## TAF6 Transcription initiation factor TFIID subunit 6 in Homo sapiens (entries 1 to 218 of 436)

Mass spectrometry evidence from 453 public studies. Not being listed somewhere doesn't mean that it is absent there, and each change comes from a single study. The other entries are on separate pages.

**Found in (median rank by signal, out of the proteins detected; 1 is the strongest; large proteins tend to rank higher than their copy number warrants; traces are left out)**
- D283 Med cells | rank 1300 of 9600 (1 study)
- T-ALL cells | rank 1300 of 7500 (1 study)
- JJN-3 cells | rank 1600 of 8400 (1 study)
- OCI-Ly1 cells | rank 1500 of 7900 (1 study)
- Merkel cell carcinoma xenograft tumor (Homo sapiens with Mus musculus) | rank 1800 of 11000 (1 study)
- MFM223 and MDA-MB-231 cells | rank 1600 of 6900 (1 study)
- RC-K8 cells | rank 1900 of 7800 (1 study)
- embryoid bodies | rank 1900 of 7200 (1 study)
- NCI-H929 cells | rank 2000 of 8500 (1 study)
- AML cells | rank 1700 of 5800 (2 studies, 420 to 3000)
- WaGa cells (Homo sapiens with Merkel cell polyomavirus) | rank 1400 of 4000 (1 study)
- TIG-3 cells | rank 1900 of 6700 (1 study)
- adrenal gland | rank 1900 of 6300 (1 study)
- NCI-H1568 cells | rank 2000 of 7200 (1 study)
- iPSC-derived neuronal cells | rank 2100 of 7600 (1 study)
- 1321N1 cells | rank 2600 of 11000 (1 study)
- HL-60 cells | rank 1900 of 5700 (3 studies, 1600 to 3600)
- PeTa cells | rank 1600 of 3700 (1 study)
- Huh7 cells (Homo sapiens with MERS coronavirus) | rank 2200 of 6900 (1 study)
- MAST109 cells | rank 2500 of 8700 (1 study)
- KCNR cells | rank 2500 of 8700 (1 study)
- MKL-1 cells (Homo sapiens with Merkel cell polyomavirus) | rank 1700 of 3900 (1 study)
- OV81.2 cells | rank 2400 of 7200 (1 study)
- iPSC-derived neural cells | rank 2500 of 8300 (1 study)
- MOLT-4 cells | rank 2100 of 5600 (2 studies, 1700 to 2500)
- COR-L24 cells | rank 2600 of 8500 (1 study)
- Mast97 cells | rank 2600 of 8700 (1 study)
- Flp-In T-REx 293 cells | rank 2600 of 8300 (1 study)
- HaCaT cells (Homo sapiens with Human alphaherpesvirus 1) | rank 2200 of 5800 (1 study)
- HCCLM3 cells | rank 2200 of 5800 (1 study)
- MIA PaCa-2 cells | rank 2400 of 6500 (6 studies, 1800 to 4700)
- NALM-6 cells | rank 2700 of 8100 (1 study)
- K029A cells | rank 2500 of 6600 (1 study)
- SK-MEL-2 cells | rank 2500 of 6600 (1 study)
- OV231 cells | rank 2600 of 7200 (1 study)
- PEO1 cells | rank 2500 of 6300 (1 study)
- DKFZ-BT66 cells | rank 2400 of 5700 (1 study)
- HMC3 cells | rank 2800 of 8100 (2 studies, 2800 to 2900)
- 22Rv1 cells | rank 2500 of 6300 (2 studies, 2200 to 2900)
- embryonic stem cells | rank 2700 of 7200 (5 studies, 2200 to 3500)
- VCaP cells | rank 2500 of 6300 (2 studies, 2000 to 3100)
- 1BR3-hTERT cells | rank 2800 of 7400 (1 study)
- KYSE-270 cells | rank 2900 of 8300 (1 study)
- NCI-H23 cells | rank 2500 of 6100 (2 studies, 650 to 4400)
- cultured breast cell line | rank 2700 of 6900 (1 study)
- Jurkat cells | rank 2800 of 6800 (11 studies, middle half 2500 to 4000)
- OVCAR-8 cells | rank 2700 of 6600 (1 study)
- ovarian clear cell carcinoma cells | rank 2600 of 6100 (1 study)
- LS180 cells | rank 3500 of 11000 (1 study)
- VM-Cub-1 cells | rank 1700 of 2400 (1 study)
- DKFZ-BT40 cells | rank 2500 of 5600 (1 study)
- RKO cells | rank 2800 of 6500 (6 studies, 2100 to 3400)
- NT2 cells | rank 2700 of 6100 (2 studies, 930 to 4400)
- SK-MEL-28 cells | rank 3600 of 11000 (1 study)
- MEL202 R625G-DEG cells | rank 3100 of 7900 (1 study)
- HAP1 cells | rank 2900 of 7100 (10 studies, middle half 2600 to 3800)
- cancer cell lines | rank 2900 of 6900 (2 studies, 2200 to 3500)
- HLE-B3 cells | rank 2300 of 4600 (1 study)
- OE33 cells | rank 2400 of 4600 (2 studies, 2300 to 2400)
- TEX cells | rank 2900 of 6800 (1 study)
- HFFF-TERT fibroblasts (Homo sapiens with Human betaherpesvirus 5) | rank 3100 of 7800 (1 study)
- DAOY cells | rank 3000 of 7000 (1 study)
- CD4+ T cells | rank 3100 of 7700 (2 studies, 2200 to 4000)
- MCF-7 cells | rank 3000 of 7000 (14 studies, middle half 2400 to 3500)
- naive T cells | rank 2600 of 5400 (1 study)
- C-28/I2 cells | rank 2200 of 3800 (1 study)
- Hs 578T cells | rank 2700 of 5600 (2 studies, 1600 to 3800)
- pancreas | rank 2800 of 6200 (3 studies, 2700 to 4300)
- A375 cells | rank 3100 of 7400 (6 studies, 420 to 4800)
- KM12 cells | rank 2700 of 5500 (2 studies, 2100 to 3300)
- iPSC-derived cardiomyocytes | rank 3400 of 8600 (2 studies, 2900 to 3800)
- AC16 cells (Homo sapiens with Severe acute respiratory syndrome coronavirus 2) | rank 2400 of 4400 (1 study)
- SNU-423 cells | rank 3000 of 6600 (1 study)
- SW1990 cells | rank 3100 of 7000 (1 study)
- SNU-C5 cells (Homo sapiens with Escherichia coli) | rank 3500 of 9100 (1 study)
- induced pluripotent stem cells | rank 3300 of 7800 (12 studies, middle half 2900 to 3600)
- NLF cells | rank 2200 of 3600 (1 study)
- WM239A cells | rank 3100 of 7100 (1 study)
- Huh7 cells (Homo sapiens with SARS coronavirus) | rank 3000 of 6500 (1 study)
- memory T cells | rank 2800 of 5500 (1 study)
- JeKo-1 cells | rank 2800 of 5500 (1 study)
- N/TERT-1 keratinocytes | rank 3100 of 6900 (1 study)
- induced neurons | rank 3400 of 7800 (2 studies, 2400 to 4300)
- U2OS cells | rank 3200 of 7000 (10 studies, middle half 2800 to 4200)
- A431 cells | rank 3400 of 8000 (2 studies, 1800 to 5000)
- Hep3B2.1-7 cells | rank 3100 of 6600 (1 study)
- LNCaP AI cells | rank 3200 of 6700 (1 study)
- hESC-derived organoids | rank 3300 of 7200 (1 study)
- mobilized peripheral blood CD34+ cells | rank 3500 of 8300 (1 study)
- HMy2.C1R cells | rank 3400 of 7700 (1 study)
- leukemic stem/progenitor cells | rank 3400 of 7800 (1 study)
- HFFF-TERT fibroblasts (Homo sapiens with human cytomegalovirus) | rank 3000 of 5800 (1 study)
- HFFF2 cells (Homo sapiens with Human betaherpesvirus 5) | rank 3200 of 6800 (1 study)
- peripheral blood leukocytes | rank 2500 of 4100 (1 study)
- LM2 cells | rank 3300 of 7100 (1 study)
- SK-N-BE(2) cells | rank 3200 of 6600 (2 studies, 3100 to 3300)
- BT-549 cells | rank 3100 of 6100 (2 studies, 2800 to 3400)
- PSN1 cells | rank 3700 of 8900 (1 study)
- Kasumi-1 cells | rank 2800 of 5200 (2 studies, 2300 to 3400)
- HepG2 cells | rank 3400 of 7400 (14 studies, middle half 2700 to 4400)
- SNU-C5 cells | rank 3500 of 8000 (1 study)
- CD34+ hematopoietic stem/progenitor cells | rank 3300 of 7000 (1 study)
- THP-1 cells | rank 3100 of 5900 (10 studies, middle half 2500 to 3500)
- skin fibroblasts | rank 3400 of 7300 (2 studies, 3200 to 3700)
- NB4 cells | rank 3100 of 6000 (1 study)
- T24 cells | rank 3600 of 7700 (2 studies, 2000 to 5100)
- MOLM-13 cells | rank 3300 of 6600 (2 studies, 1400 to 5200)
- OVCAR-3 cells | rank 3800 of 8700 (2 studies, 2300 to 5300)
- bone marrow plasma cells | rank 3100 of 5900 (1 study)
- LP-1 cells | rank 3700 of 8100 (1 study)
- MD55A3 cells | rank 3600 of 7700 (1 study)
- RS4;11 cells | rank 3100 of 5800 (1 study)
- AsPC-1 cells | rank 3300 of 6700 (1 study)
- U-937 cells | rank 3200 of 6100 (4 studies, 2300 to 3600)
- peripheral blood leukemia cells | rank 3100 of 5600 (3 studies, 3000 to 3800)
- iPSC-derived cardiac cells | rank 3400 of 6800 (1 study)
- gastric cancer cell lines | rank 3600 of 7500 (1 study)
- KBM-7 cells | rank 3600 of 7500 (1 study)
- SaOS-2 cells | rank 3500 of 7000 (1 study)
- SEM cells | rank 3800 of 8100 (1 study)
- CD4+CCR6+ T cells | rank 2900 of 5000 (1 study)
- SU.86.86 cells | rank 3700 of 7900 (1 study)
- A549 cells (Homo sapiens with Simian adenovirus Y25 with Severe acute respiratory syndrome coronavirus 2) | rank 3300 of 6400 (1 study)
- LM3 cells | rank 3100 of 5300 (1 study)
- HPAC cells | rank 3300 of 6100 (1 study)
- HCT116 cells | rank 3500 of 6700 (14 studies, middle half 3000 to 3700)
- HEK293 cells | rank 3600 of 7300 (23 studies, middle half 2700 to 4400)
- fibroblasts (Homo sapiens with Human betaherpesvirus 5) | rank 3500 of 6900 (1 study)
- RH36 cells | rank 2800 of 4300 (1 study)
- MM.1S cells | rank 3400 of 6400 (4 studies, 3100 to 3800)
- lentoid bodies | rank 4000 of 8700 (1 study)
- MV4-11 cells | rank 3600 of 7000 (4 studies, 3400 to 4900)
- Huh7 cells (Homo sapiens with Severe acute respiratory syndrome coronavirus 2) | rank 3700 of 7600 (1 study)
- A-498 cells | rank 3700 of 7400 (1 study)
- ME-1 cells | rank 3200 of 5800 (1 study)
- HaCaT cells | rank 3900 of 8400 (3 studies, 2300 to 5600)
- cultured cancer cells | rank 3900 of 8300 (1 study)
- PNT1A cells | rank 3100 of 5300 (1 study)
- brain organoids (Homo sapiens with Oropouche virus) | rank 3100 of 5200 (1 study)
- SKM-1 cells | rank 3300 of 6000 (1 study)
- Ramos cells | rank 3500 of 6700 (2 studies, 3300 to 3700)
- cervical squamous cell carcinoma cells | rank 3400 of 6300 (1 study)
- MCF7 and T47D cells | rank 3700 of 7400 (1 study)
- H9 embryonic stem cells | rank 2900 of 4600 (1 study)
- NBL-S cells | rank 2700 of 3900 (1 study)
- Huh7 cells | rank 3800 of 7600 (7 studies, 1100 to 4700)
- double-positive cells | rank 3300 of 5800 (1 study)
- SW480 cells | rank 3600 of 6900 (7 studies, 2100 to 5200)
- RD cells | rank 3800 of 7700 (2 studies, 2700 to 5000)
- osteosarcoma cells | rank 3700 of 7100 (1 study)
- SCC13 cells | rank 2900 of 4400 (1 study)
- BT-474 cells | rank 3800 of 7300 (2 studies, 2500 to 5100)
- neurons | rank 3300 of 5800 (1 study)
- neural progenitor cells | rank 3600 of 6700 (2 studies, 2900 to 4300)
- GAMG cells | rank 3700 of 7000 (2 studies)
- LS1034 cells | rank 3900 of 7900 (1 study)
- U1 cells (Homo sapiens with Human immunodeficiency virus 1) | rank 3500 of 6400 (1 study)
- BeWo b30 cells | rank 2800 of 4000 (1 study)
- MM6 cells | rank 3400 of 5900 (1 study)
- dermal fibroblasts | rank 3800 of 7200 (2 studies, 3100 to 4400)
- pericytes (Homo sapiens with Human immunodeficiency virus 1 with Severe acute respiratory syndrome coronavirus 2) | rank 3600 of 6500 (1 study)
- THP-1 macrophages (Homo sapiens with Vaccinia virus) | rank 3800 of 7200 (1 study)
- lung | rank 4400 of 9800 (2 studies, 3600 to 5200)
- THP-1 macrophages | rank 3700 of 7100 (1 study)
- giant cell tumor of bone cells | rank 3700 of 7000 (1 study)
- Caco-2 cells | rank 3500 of 6000 (4 studies, 3000 to 4300)
- UT-7 cells | rank 3400 of 5900 (1 study)
- iPSC-derived retinal pigment epithelium | rank 3900 of 7600 (1 study)
- naive pluripotent stem cells | rank 2900 of 4300 (1 study)
- trophectoderm-like cells | rank 4200 of 8600 (1 study)
- mesenchymal stem cells | rank 3700 of 6900 (2 studies, 2800 to 4600)
- SK-N-BE(2) cells (Homo sapiens with Human alphaherpesvirus 3) | rank 3300 of 5600 (1 study)
- K562 cells | rank 3800 of 7000 (16 studies, middle half 3000 to 4300)
- HEL92.1.7 cells | rank 3400 of 5800 (1 study)
- foreskin fibroblasts | rank 3800 of 7200 (1 study)
- GSC456 glioblastoma stem cells | rank 3800 of 7000 (1 study)
- cancer-associated fibroblasts | rank 3700 of 6700 (2 studies, 3300 to 4100)
- glioma stem cells | rank 4200 of 8500 (2 studies, 4100 to 4200)
- HEK293T cells (Homo sapiens with Severe acute respiratory syndrome coronavirus 2) | rank 3300 of 5200 (1 study)
- SH-SY5Y cells | rank 3900 of 7500 (12 studies, middle half 3300 to 4200)
- pericytes (Homo sapiens with Severe acute respiratory syndrome coronavirus 2) | rank 3700 of 6500 (1 study)
- MDA-MB-468 cells | rank 3700 of 6700 (3 studies, 2000 to 4100)
- SW620 cells | rank 3900 of 7300 (2 studies, 3300 to 4500)
- 293T cells (Homo sapiens with Severe acute respiratory syndrome coronavirus 2) | rank 4000 of 7600 (1 study)
- SUM159PT cells | rank 3600 of 6400 (3 studies, 3000 to 3800)
- 293T cells | rank 4000 of 7600 (1 study)
- AML blasts | rank 3500 of 5800 (2 studies, 3400 to 3500)
- HEK293T cells | rank 3800 of 7000 (20 studies, middle half 3400 to 4700)
- ARPE-19 cells | rank 4200 of 8300 (1 study)
- A549 cells (Homo sapiens with Influenza A virus) | rank 4300 of 8800 (2 studies, 3000 to 5600)
- HT-1080 cells | rank 4200 of 8500 (2 studies, 3300 to 5200)
- SD-1 cells | rank 3500 of 5700 (1 study)
- iPSC-derived midbrain progenitor cells | rank 3800 of 6700 (1 study)
- PL-21 cells | rank 3500 of 5700 (1 study)
- OCI-AML3 cells | rank 3600 of 6000 (1 study)
- A549 cells | rank 3800 of 6700 (14 studies, middle half 3300 to 4400)
- T47D cells | rank 3500 of 5800 (2 studies, 2600 to 4500)
- OPM-2 cells | rank 4200 of 8100 (1 study)
- EOL-1 cells | rank 3600 of 5900 (1 study)
- TT cells | rank 4200 of 8100 (1 study)
- pericytes | rank 3800 of 6500 (1 study)
- KG-1 cells | rank 3600 of 6000 (1 study)
- AMO-1 cells | rank 3400 of 5300 (1 study)
- NCI-H660 cells | rank 4600 of 9500 (1 study)
- stem cell-derived islets | rank 3200 of 4700 (1 study)
- MDA-MB-231 cells | rank 3800 of 6600 (9 studies, middle half 3100 to 4600)
- VL-17A cells | rank 3700 of 6100 (1 study)
- Caco-2 cells (Homo sapiens with Severe acute respiratory syndrome coronavirus 2) | rank 3300 of 4900 (3 studies, 3100 to 4300)
- Mono-Mac-6 cells | rank 3700 of 6000 (1 study)
- peripheral blood AML blasts | rank 3500 of 5500 (1 study)
- A2780 cells | rank 4100 of 7600 (2 studies, 3900 to 4400)
- OCI-AML2 cells | rank 3700 of 6100 (1 study)
- mammary xenograft tumor (Homo sapiens with Mus musculus) | rank 4300 of 8100 (1 study)
- EA.hy926 cells | rank 4300 of 7900 (2 studies, 4100 to 4400)
- OECM-1 cells | rank 3900 of 6700 (1 study)
- NT2-D1 cells | rank 3300 of 4800 (1 study)
- OCI-AML5 cells | rank 3700 of 5900 (1 study)
- U-87 MG cells | rank 4300 of 7900 (2 studies, 4000 to 4500)